**MAP2K1, Dual specificity mitogen-activated protein kinase kinase 1, Felis catus**

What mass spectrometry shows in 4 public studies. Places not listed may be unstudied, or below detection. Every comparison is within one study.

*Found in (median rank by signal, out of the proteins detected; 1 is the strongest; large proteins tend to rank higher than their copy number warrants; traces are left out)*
- brain; rank 270 of 1300 (1 study)
- oocytes; rank 660 of 3200 (1 study)
- skeletal muscle; rank 1100 of 2100 (1 study)
- renal medulla; rank 1600 of 2400 (1 study)